# Drosophila melanogaster me31B – ATP-dependent RNA helicase me31b

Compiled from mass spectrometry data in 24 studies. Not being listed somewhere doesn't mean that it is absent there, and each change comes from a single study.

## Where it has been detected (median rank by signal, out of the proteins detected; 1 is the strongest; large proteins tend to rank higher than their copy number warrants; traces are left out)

- preblastoderm embryo extract; #83 of 2500 (1 study)
- S2R+ cells; #470 of 4200 (1 study)
- prepupa; #800 of 6900 (1 study)
- embryo; #400 of 1600 (1 study)
- head; #780 of 4600 (4 studies, 540 to 840)
- whole body; #920 of 4900 (2 studies, 160 to 1700)
- S2 cells (Drosophila melanogaster with Cricket paralysis virus); #530 of 1400 (1 study)
- S2 cells; #540 of 1400 (1 study)
- larva; #1100 of 5100 (2 studies, 730 to 1500)
- midgut; #730 of 1900 (2 studies, 550 to 900)
- testis; #1500 of 5700 (1 study)
- flight muscle; #1500 of 2200 (1 study)

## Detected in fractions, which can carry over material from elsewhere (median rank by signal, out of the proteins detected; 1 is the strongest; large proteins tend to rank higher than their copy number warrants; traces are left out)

- embryo, nucleus; #250 of 3600 (1 study)
- ovarian somatic cells, chromatin; #120 of 690 (1 study)
- S2 cells, lipid droplets; #370 of 4100 (1 study)
- L2-4 cells, soluble nuclear extract; #610 of 3800 (1 study)
- L2-4 cells, membranes; #690 of 3900 (1 study)
- Kc167 cells, nucleus; #700 of 3600 (1 study)
- L2-4 cells, chromatin; #710 of 3400 (1 study)
- brain, mitochondria; #590 of 2000 (1 study)

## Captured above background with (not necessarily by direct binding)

- NeutrAvidin pull-downs of biotinylated proteins from fat body of Drosophila melanogaster larvae 0 h after wing imaginal disc ablation | cytosolic V5-TurboID vs lacZ without TurboID | 3.6x (n=3)
- NeutrAvidin pull-downs of biotinylated proteins from fat body of non-ablated Drosophila melanogaster larvae, sampled at the 0 h time point | cytosolic V5-TurboID vs lacZ without TurboID | 9.5x (n=3)
- anti-HA pull-downs from wing imaginal discs of third-instar Drosophila melanogaster larvae | SmD3::HA pull-down vs no-tag control | 2.7x (n=4)

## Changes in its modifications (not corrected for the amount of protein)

- K419 SUMOylation (diGly remnant on lysine) (P23128): ovaries of adult Drosophila melanogaster, Ni-affinity purified and K-GG enriched | 6xHis-SUMO-TR pull-down vs wild-type control pull-down | quantified only in His-SUMO (n=3)